Tc00.1047053511903.190, STOP axonemal protein, Trypanosoma cruzi

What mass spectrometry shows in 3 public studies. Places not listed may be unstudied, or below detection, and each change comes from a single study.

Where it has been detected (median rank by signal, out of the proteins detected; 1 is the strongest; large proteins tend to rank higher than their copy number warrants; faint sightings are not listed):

* cultured cells (Trypanosoma cruzi with Rattus norvegicus) [no. 320 of 3100 (1 study)]
* cultured cells [no. 510 of 2600 (2 studies, 260 to 760)]
* epimastigotes [no. 910 of 7500 (1 study)]
* trypomastigotes [no. 1100 of 3400 (1 study)]
* cultured cells [no. 1000 of 1900 (1 study)]
* amastigotes [no. 2800 of 4700 (1 study)]

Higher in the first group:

* metacyclic trypomastigotes vs epimastigotes [Trypanosoma cruzi Sylvio X10 metacyclic trypomastigotes purified from culture vs Trypanosoma cruzi Sylvio X10 epimastigotes from axenic culture]: 3.7-fold (n=4)
* cell-derived trypomastigotes vs epimastigotes [Trypanosoma cruzi Sylvio X10 cell culture-derived trypomastigotes from infected H9-C2 cardiomyocyte cultures vs Trypanosoma cruzi Sylvio X10 epimastigotes from axenic culture]: 2-fold (n=4)